## gmf1 – Actin-depolymerizing factor gmf1, Schizosaccharomyces pombe

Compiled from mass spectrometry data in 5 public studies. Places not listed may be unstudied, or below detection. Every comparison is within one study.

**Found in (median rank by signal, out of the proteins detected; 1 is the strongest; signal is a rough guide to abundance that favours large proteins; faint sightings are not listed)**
  cultured cells; #1000 of 2400 (3 studies, 630 to 1300)

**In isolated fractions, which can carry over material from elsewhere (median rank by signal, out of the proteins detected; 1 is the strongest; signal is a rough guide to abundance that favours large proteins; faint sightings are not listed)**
  cultured cells, culture medium; #450 of 2800 (1 study)

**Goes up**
  phosphate-free medium for 24 h vs before starvation — Schizosaccharomyces pombe whole-cell lysates — 1.4×
  phosphate starvation for 12 h vs phosphate-replete medium — culture medium of Schizosaccharomyces pombe cells grown in defined synthetic medium for 12 h — 2.3× (n=3)